**NDUFV1, NADH dehydrogenase [ubiquinone] flavoprotein 1, mitochondrial in Bos taurus [P25708]**

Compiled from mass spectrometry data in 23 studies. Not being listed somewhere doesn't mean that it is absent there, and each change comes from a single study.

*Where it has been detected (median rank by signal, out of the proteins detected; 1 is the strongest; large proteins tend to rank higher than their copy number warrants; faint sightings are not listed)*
* cerebral cortex | #240 of 1200 (1 study)
* kidney | #540 of 5200 (1 study)
* rumen epithelium | #460 of 3000 (1 study)
* sperm | #360 of 1700 (3 studies, 250 to 370)
* longissimus thoracis muscle | #210 of 600 (1 study)
* arcuate nucleus | #570 of 4300 (1 study)
* skeletal muscle | #360 of 940 (1 study)
* granulosa cells | #830 of 4100 (1 study)
* anterior pituitary | #810 of 3800 (1 study)
* endometrial epithelial cells | #580 of 1700 (1 study)
* myoblasts | #1100 of 4800 (1 study)
* MDBK cells (Bos taurus with Caprine alphaherpesvirus 1) | #940 of 3100 (1 study)
* MDBK cells | #950 of 3100 (1 study)
* embryo | #710 of 1700 (1 study)
* blastocyst | #880 of 2200 (2 studies, 820 to 950)
* corpus luteum | #840 of 1700 (1 study)
* 8-12 cell embryo | #900 of 1600 (1 study)
* cumulus cells | #1100 of 2100 (1 study)
* 4-6 cell embryo | #990 of 1600 (1 study)
* testis | #1800 of 4400 (1 study)

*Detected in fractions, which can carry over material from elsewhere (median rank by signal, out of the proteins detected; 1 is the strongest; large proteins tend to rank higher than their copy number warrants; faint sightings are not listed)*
* heart, mitochondria | #57 of 3500 (1 study)
* retinal rod outer segment discs, membranes | #95 of 380 (1 study)
* rod outer segments, membranes | #430 of 2900 (1 study)

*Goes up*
* primary bovine myoblast lines derived from skeletal muscle and expanded in culture; conventional differentiation medium vs undifferentiated myoblasts in myoblast medium: 1.5× (n=2)

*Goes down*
* corpus luteum of German Fleckvieh dairy cows; pregnancy month >7 vs month 1-2: 3.5× (n=8)